DDA1 DET1 and DDB1 associated 1 in Sus scrofa

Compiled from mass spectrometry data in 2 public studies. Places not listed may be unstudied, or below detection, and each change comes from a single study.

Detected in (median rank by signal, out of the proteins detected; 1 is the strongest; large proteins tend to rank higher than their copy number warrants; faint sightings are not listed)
* longissimus dorsi muscle; rank 2300 of 5100 (1 study)
* pancreatic ductal organoids; rank 4300 of 8300 (1 study)

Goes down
* longissimus dorsi muscle of large-body Lijiang pigs | 6 months vs 0 months old, large-body Lijiang pigs | quantified only in large 0 mo (n=3)